Rps12l4 – 40S ribosomal protein S12, Rattus norvegicus

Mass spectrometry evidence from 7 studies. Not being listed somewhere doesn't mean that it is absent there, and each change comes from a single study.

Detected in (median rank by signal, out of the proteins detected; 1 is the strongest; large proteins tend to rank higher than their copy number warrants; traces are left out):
INS-1E cells  #560 of 2500 (1 study)
biotube graft  #530 of 1600 (1 study)
blood  #610 of 1400 (1 study)
cardiomyocyte-neuron co-culture  #910 of 2500 (1 study)
trigeminal ganglion  #1800 of 4800 (1 study)
visual cortex  #1200 of 1900 (1 study)

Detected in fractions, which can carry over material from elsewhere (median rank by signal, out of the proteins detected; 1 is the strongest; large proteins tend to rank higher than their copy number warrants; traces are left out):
cardiomyocytes, membranes and myofilaments  #280 of 1500 (1 study)